## TG 18:2_16:1_17:0

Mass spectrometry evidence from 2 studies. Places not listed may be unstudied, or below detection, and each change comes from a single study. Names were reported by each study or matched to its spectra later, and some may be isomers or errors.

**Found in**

* blood plasma (Homo sapiens); 1 study
* lung (Mus musculus); 1 study
* lung (Mus musculus with Mycobacterium tuberculosis); 1 study

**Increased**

* blood plasma of adult human donors; Alport syndrome vs healthy control: 1.6× (n=20)
* blood plasma of adult human donors; diabetic kidney disease vs healthy control: 1.7× (n=15)